nudJ, Phosphatase NudJ, Pseudomonas aeruginosa [Q9I0L3]

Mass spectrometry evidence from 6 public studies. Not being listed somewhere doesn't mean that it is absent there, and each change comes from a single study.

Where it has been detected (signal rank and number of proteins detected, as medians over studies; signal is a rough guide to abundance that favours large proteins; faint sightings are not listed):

- cultured cells (Pseudomonas aeruginosa with Pseudomonas phage phiKZ) [rank 290 of 2700 (1 study)]
- cultured cells [rank 1600 of 3800 (5 studies, 430 to 1700)]

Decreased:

- Pseudomonas aeruginosa clinical isolate LESB58 grown in cation-adjusted Mueller-Hinton broth; carbenicillin (4 h) vs untreated 4 h control: 2.5-fold (n=4)